Title: GPN-loop GTPase 1 (GPN1) in Homo sapiens [Q9HCN4] (entries 1 to 215 of 431)

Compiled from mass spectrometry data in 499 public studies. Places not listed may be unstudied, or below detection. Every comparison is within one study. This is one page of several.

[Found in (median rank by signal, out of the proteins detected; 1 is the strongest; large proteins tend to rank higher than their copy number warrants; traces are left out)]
  myotubes	#460 of 4800 (1 study)
  kidney organoids	#940 of 3500 (1 study)
  1321N1 cells	#2100 of 11000 (1 study)
  lymphoma cell lines	#2100 of 9100 (1 study)
  HEK293A cells	#1500 of 4400 (1 study)
  SCaBER cells	#1700 of 5400 (1 study)
  DLD-1 cells	#2200 of 8900 (3 studies, 2000 to 2900)
  SupT1 cells	#1200 of 2300 (1 study)
  MV4-11 cells	#2100 of 6700 (4 studies, 1900 to 4100)
  MelJuSo cells	#2200 of 6700 (1 study)
  trophectoderm-like cells	#2500 of 8600 (1 study)
  LM3 cells	#2000 of 5300 (1 study)
  induced pluripotent stem cells	#2500 of 7800 (13 studies, middle half 2300 to 4300)
  NCI-H292 cells	#2300 of 6000 (1 study)
  iPS cells	#2500 of 7100 (2 studies, 2100 to 2900)
  MO3.13 cells	#1500 of 2400 (2 studies, 820 to 2200)
  A2780 cells	#2600 of 7300 (3 studies, 2400 to 3000)
  OV81.2 cells	#2600 of 7200 (1 study)
  NB1 cells	#2800 of 8300 (2 studies, 1200 to 4400)
  HEK293T cells (Homo sapiens with Severe acute respiratory syndrome coronavirus 2)	#2300 of 5200 (1 study)
  hematopoietic stem cells	#1800 of 3500 (1 study)
  OECM-1 cells	#2600 of 6700 (1 study)
  nasal epithelium ALI culture (Homo sapiens with Severe acute respiratory syndrome coronavirus 2)	#2100 of 4300 (1 study)
  SCC13 cells	#2100 of 4400 (1 study)
  VCaP cells	#2500 of 6300 (2 studies, 2300 to 2800)
  iPSC-derived endothelial cells	#2700 of 6700 (1 study)
  pancreatic stellate cells	#2100 of 4200 (1 study)
  gingival fibroblasts (Homo sapiens with Human alphaherpesvirus 1)	#2400 of 5200 (1 study)
  iPSC-derived midbrain progenitor cells	#2700 of 6700 (1 study)
  SW480 cells	#2900 of 7400 (6 studies, 2000 to 4100)
  OCI-AML2 cells	#2400 of 5200 (2 studies, 1500 to 3400)
  cultured breast cell line	#2800 of 6900 (1 study)
  BT-474 cells	#3000 of 8000 (2 studies, 2300 to 3700)
  MEG-01 cells	#2900 of 7300 (2 studies, 2100 to 3700)
  MOLM-13 cells	#3000 of 7600 (2 studies, 1900 to 4000)
  AC16 cells	#2800 of 6500 (2 studies, 2300 to 3200)
  nasal epithelium ALI culture	#2200 of 4300 (1 study)
  bronchial epithelial cells	#2100 of 3600 (2 studies, 1200 to 3000)
  K562 cells	#2700 of 6200 (20 studies, middle half 2500 to 3200)
  U2OS cells	#2800 of 6500 (14 studies, middle half 1900 to 3300)
  2-cell embryo	#2800 of 6100 (1 study)
  CD8+ T cells	#1900 of 2900 (1 study)
  SH-SY5Y cells	#3200 of 8000 (10 studies, middle half 2900 to 4500)
  T-REx-293 cells	#3000 of 7100 (2 studies, 3000 to 3100)
  HEK293 Flp-In cells	#3300 of 8400 (1 study)
  A375 cells	#2800 of 6100 (11 studies, middle half 2700 to 3100)
  skin	#2300 of 4100 (2 studies, 1700 to 2900)
  ES-2 cells	#2500 of 4800 (1 study)
  DU145 cells	#2800 of 6000 (1 study)
  H1299 cells	#3100 of 7300 (3 studies, 1900 to 3900)
  telencephalic organoids	#2800 of 5900 (1 study)
  HEK293 cells	#3100 of 6900 (33 studies, middle half 2000 to 3700)
  MUTZ-3 cells	#2400 of 4200 (1 study)
  Kasumi-1 cells	#2700 of 5200 (2 studies, 2300 to 3000)
  naive T cells	#2700 of 5400 (1 study)
  NCI-H2030 cells	#2800 of 5600 (2 studies, 2700 to 2900)
  MCF10A cells	#3200 of 7400 (3 studies, 2700 to 4300)
  skeletal muscle myotubes	#2200 of 3600 (1 study)
  SK-MEL-147 cells	#3400 of 8000 (1 study)
  SaOS-2 cells	#3100 of 7000 (1 study)
  imBMEP-A cells	#2200 of 3500 (1 study)
  CD8+ CAR-T cells	#3000 of 6400 (1 study)
  endothelial colony forming cells	#3400 of 8300 (1 study)
  aortic smooth muscle cells	#2700 of 5300 (1 study)
  SK-N-BE(2) cells	#3100 of 6600 (2 studies, 2400 to 3700)
  skin fibroblasts	#2700 of 4900 (4 studies, 1300 to 6000)
  OVCAR-3 cells	#3500 of 8700 (2 studies, 2800 to 4300)
  Huh7 xenograft tumor (Homo sapiens with Mus musculus)	#2500 of 4400 (1 study)
  HEK293T cells	#3000 of 6000 (30 studies, middle half 2300 to 3600)
  HFF-1 cells	#3200 of 7200 (2 studies, 3000 to 3500)
  A1847 cells	#2500 of 4400 (1 study)
  iPSC-derived neurons	#3500 of 8200 (2 studies, 2500 to 4500)
  Flp-In 293 cells	#3400 of 7700 (1 study)
  Ewing sarcoma cells	#3300 of 7300 (1 study)
  keratinocytes	#2400 of 4000 (1 study)
  A549-ACE2 cells	#2900 of 5400 (2 studies, 2500 to 3200)
  iPSC-derived cardiomyocyte differentiation culture	#2600 of 4400 (1 study)
  OPM-2 cells	#3500 of 8100 (1 study)
  HUVEC	#3400 of 7500 (4 studies, 2700 to 4500)
  Jurkat cells	#3200 of 6800 (11 studies, middle half 2300 to 3400)
  pluripotent stem cells	#2900 of 5600 (1 study)
  HMy2.C1R cells	#3400 of 7700 (1 study)
  HT-29 cells	#3600 of 8300 (4 studies, 2900 to 4200)
  jejunal mucosa	#3200 of 6400 (1 study)
  microglia	#3400 of 7200 (1 study)
  HAP1 cells	#3300 of 7100 (9 studies, middle half 2600 to 3700)
  NIH:OVCAR-3 cells	#2800 of 4900 (1 study)
  T47D cells	#3100 of 5900 (1 study)
  memory T cells	#3000 of 5500 (1 study)
  prostate cancer cells	#3900 of 9600 (1 study)
  oral squamous cell carcinoma	#2700 of 4600 (1 study)
  bronchial epithelial cells (Homo sapiens with Severe acute respiratory syndrome-related coronavirus)	#3000 of 5400 (1 study)
  HepG2 cells	#3500 of 7700 (11 studies, middle half 3300 to 4500)
  RCC4 cells	#3200 of 6300 (1 study)
  brain endothelial cells	#3700 of 8500 (1 study)
  THP-1 macrophages	#3000 of 5500 (2 studies, 2800 to 3300)
  MDA-MB-231 cells	#3200 of 6200 (13 studies, middle half 2600 to 4100)
  HT-1080 cells	#3300 of 6600 (4 studies, 1600 to 4300)
  RPE-1 cells	#2800 of 4600 (1 study)
  prostate cancer organoids	#3400 of 7100 (1 study)
  A549-ACE2 cells (Homo sapiens with Severe acute respiratory syndrome coronavirus 2)	#3000 of 5400 (2 studies, 2700 to 3400)
  Ramos cells	#3000 of 5500 (4 studies, 2100 to 4700)
  JeKo-1 cells	#3100 of 5500 (1 study)
  skin-derived mast cells	#2600 of 4100 (1 study)
  osteosarcoma cells	#3500 of 7100 (1 study)
  OCI-AML5 cells	#3200 of 5900 (1 study)
  BJ-5ta cells	#3300 of 6400 (1 study)
  IMR-90 cells	#3600 of 7500 (1 study)
  white matter	#2500 of 3600 (1 study)
  NLF cells	#2500 of 3600 (1 study)
  A375R cells	#3100 of 5600 (1 study)
  A549 cells	#3600 of 7400 (15 studies, middle half 3100 to 4400)
  articular chondrocytes	#3500 of 7200 (1 study)
  bronchial epithelial cells (Homo sapiens with Severe acute respiratory syndrome coronavirus 2)	#3100 of 5400 (1 study)
  A549-ACE2 cells (Homo sapiens with Severe acute respiratory syndrome-related coronavirus)	#3200 of 5700 (1 study)
  GP2d cells	#3400 of 6700 (1 study)
  HaCaT cells	#4000 of 9000 (2 studies, 3100 to 4800)
  U937 cells	#2900 of 4900 (5 studies, 1700 to 3600)
  LM2 cells	#3600 of 7400 (1 study)
  IGROV1 cells	#3000 of 5200 (1 study)
  A431 cells	#3800 of 8000 (2 studies, 3000 to 4500)
  OVSAHO cells	#3000 of 5000 (1 study)
  LX-2 cells	#3600 of 7300 (2 studies, 3200 to 4000)
  ERα-CALUX cells	#2900 of 4700 (1 study)
  NT2-D1 cells	#2900 of 4800 (1 study)
  tumor pericytes	#3200 of 5600 (1 study)
  A673 cells	#3400 of 6300 (1 study)
  OVCAR-8 cells	#3500 of 6600 (1 study)
  PSN1 cells	#4000 of 8900 (1 study)
  A549 cells (Homo sapiens with Influenza A virus)	#3500 of 6800 (2 studies, 3100 to 3900)
  MD55A3 cells	#3700 of 7700 (1 study)
  QBI-293 cells	#3600 of 7000 (1 study)
  HCT116 cells	#3500 of 6700 (19 studies, middle half 2900 to 4000)
  neural progenitor cells	#3700 of 7500 (2 studies, 3500 to 3900)
  SW1463 cells	#4000 of 8600 (1 study)
  RKO cells	#3400 of 6500 (6 studies, 2600 to 4500)
  LP-1 cells	#3900 of 8100 (1 study)
  PLB-985 cells	#3300 of 5900 (1 study)
  iPSC-derived midbrain dopaminergic neurons	#3500 of 6800 (2 studies, 3000 to 4000)
  skin organoid epidermis	#3600 of 7100 (1 study)
  K029A cells	#3400 of 6300 (1 study)
  neuroblastoma cells	#2700 of 3800 (1 study)
  BT-20 cells	#2700 of 4000 (1 study)
  143B cells	#2900 of 4500 (1 study)
  lung endothelial cells	#4000 of 8500 (1 study)
  jejunal enteroids	#3600 of 6700 (1 study)
  dental pulp stem cells	#2900 of 4400 (1 study)
  H9 embryonic stem cells	#2900 of 4600 (1 study)
  giant cell tumor of bone cells	#3700 of 7000 (1 study)
  THP-1 cells	#3400 of 6200 (6 studies, 2800 to 4000)
  SK-OV-3 cells	#3100 of 4900 (2 studies, 3000 to 3100)
  mammary epithelial and breast cancer cell lines	#2900 of 4300 (1 study)
  N/TERT keratinocytes	#3000 of 4700 (1 study)
  OCI-AML3 cells	#3400 of 6000 (1 study)
  HUVEC-CS cells	#3400 of 5900 (1 study)
  NB4 cells	#3400 of 6000 (1 study)
  U1 cells (Homo sapiens with Human immunodeficiency virus 1)	#3600 of 6400 (1 study)
  HBEC3-KT cells	#3000 of 4600 (1 study)
  colon cancer cells	#3500 of 6100 (1 study)
  peripheral blood mononuclear cells	#3400 of 5900 (2 studies, 2400 to 4400)
  aortic endothelial cells	#4100 of 8600 (1 study)
  PANC-1 cells	#3900 of 7800 (3 studies, 2700 to 4000)
  KG-1a cells	#3400 of 6000 (1 study)
  glioma stem cells	#4100 of 8500 (2 studies)
  OE33 cells	#3300 of 5500 (1 study)
  KG-1 cells	#3500 of 6000 (1 study)
  LPS141 cells	#3700 of 6600 (1 study)
  MOLT-4 cells	#3500 of 6100 (1 study)
  LS1034 cells	#4000 of 7900 (1 study)
  MM.1S cells	#3700 of 6800 (5 studies, 3500 to 5000)
  kidney endothelial cells	#4200 of 8500 (1 study)
  iPSC-derived myoblasts	#3400 of 5700 (1 study)
  A549 cells (Homo sapiens with Human adenovirus C serotype 5)	#3400 of 5600 (1 study)
  bone marrow mesenchymal stem cells	#3800 of 7100 (1 study)
  SET-2 cells	#3500 of 5900 (1 study)
  ovarian tumor	#4100 of 8100 (2 studies, 3800 to 4300)
  U-87 MG cells	#4000 of 7900 (2 studies)
  BLM cells	#4000 of 7700 (1 study)
  HEL92.1.7 cells	#3500 of 5800 (1 study)
  tonsil	#3200 of 5000 (1 study)
  embryonic stem cells	#4100 of 8100 (4 studies, 3000 to 5500)
  JHOC-5 cells	#3800 of 6900 (2 studies, 2900 to 4700)
  HCT-15 cells	#3500 of 5900 (2 studies, 3400 to 3600)
  MRC-5 cells (Homo sapiens with Simian adenovirus Y25 with Severe acute respiratory syndrome coronavirus 2)	#3500 of 5900 (1 study)
  leukemic stem/progenitor cells	#4100 of 7800 (1 study)
  cardiac endothelial cells	#4200 of 8400 (1 study)
  GAMG cells	#3900 of 7000 (2 studies, 3800 to 3900)
  HL-60 cells	#3400 of 5500 (2 studies, 2900 to 3900)
  SKOV3-IP1 cells	#3700 of 6300 (1 study)
  HMC3 cells	#4200 of 8100 (2 studies, 3600 to 4800)
  Mono-Mac-6 cells	#3600 of 6000 (1 study)
  PC-3 cells	#4000 of 7500 (5 studies, 3800 to 4500)
  blood outgrowth endothelial cells	#4200 of 8300 (1 study)
  AML cells	#3500 of 5700 (2 studies, 3200 to 3800)
  HCCLM3 cells	#3600 of 5800 (1 study)
  umbilical vein endothelial cells	#3700 of 6200 (2 studies, 3400 to 4000)
  A-498 cells	#4000 of 7400 (1 study)
  SUM159PT cells	#3600 of 6000 (4 studies, 2600 to 4200)
  dermal lymphatic endothelial cells	#3200 of 4600 (1 study)
  LNCaP cells	#3900 of 6700 (3 studies, 3800 to 4700)
  KURAMOCHI cells	#3400 of 5100 (1 study)
  DAOY cells	#3600 of 5900 (2 studies, 2800 to 4500)
  NALM-6 cells	#4300 of 8100 (1 study)
  lentoid bodies	#4400 of 8700 (1 study)
  HPNE cells	#3300 of 4900 (1 study)
  Huh7 cells	#4200 of 7900 (6 studies, 2800 to 6100)
  MCF-7 cells	#4100 of 7400 (9 studies, middle half 3100 to 4500)
  PL-21 cells	#3600 of 5700 (1 study)
  MIA PaCa-2 cells	#3800 of 6400 (6 studies, 2500 to 4700)
  liver endothelial cells	#4400 of 8400 (1 study)
  dermal microvascular endothelial cells	#3800 of 6500 (1 study)
  SK-MEL-2 cells	#3900 of 6600 (1 study)
  MRC-5 cells	#3700 of 5900 (1 study)
  cancer cell lines	#3900 of 6600 (1 study)
  dermal fibroblasts	#3700 of 5800 (3 studies, 3200 to 4100)